# BT_3602 – DUF5018 domain-containing protein in Bacteroides thetaiotaomicron [Q8A1Q7]

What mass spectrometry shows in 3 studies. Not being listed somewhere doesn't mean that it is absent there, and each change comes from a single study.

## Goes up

• outer membrane vesicles from cultures of Bacteroides thetaiotaomicron VPI-5482 | glucose-6-phosphate dehydrogenase (BT1221) deletion vs wild type | 1.6-fold (n=5)
• whole cells of Bacteroides thetaiotaomicron VPI-5482 | ppGpp0 in rokA deletion vs rokA deletion alone | 1.6-fold (n=5)
• whole cells of Bacteroides thetaiotaomicron VPI-5482 | rokA deletion in ppGpp0 background vs ppGpp0 alone | 2.2-fold (n=6)

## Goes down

• total membrane fraction of Bacteroides thetaiotaomicron VPI-5482 cultured anaerobically in rich medium | bamH deletion vs wild type | 3.3-fold (n=3)